LOC100499850, 60S ribosomal protein L37a, Glycine max

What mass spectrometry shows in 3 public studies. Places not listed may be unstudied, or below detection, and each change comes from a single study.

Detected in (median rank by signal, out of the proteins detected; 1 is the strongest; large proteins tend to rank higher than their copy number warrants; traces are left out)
• radicle	rank 310 of 3100 (1 study)
• miso (microbial community with Glycine max)	rank 360 of 1200 (1 study)
• root	rank 940 of 5500 (1 study)
• tofu	rank 730 of 1300 (1 study)